Title: TG 16:0_12:0_14:0

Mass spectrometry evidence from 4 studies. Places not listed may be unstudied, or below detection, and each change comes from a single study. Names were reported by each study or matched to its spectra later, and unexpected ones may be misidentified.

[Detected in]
- bone (Homo sapiens)  1 study
- adipocyte spheroids (Homo sapiens)  1 study
- liver (Mus musculus)  1 study
- bone marrow-derived macrophages (Mus musculus)  1 study

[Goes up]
- bone marrow-derived macrophages from mice | LPS plus IFNγ vs untreated | 7.6x (n=4)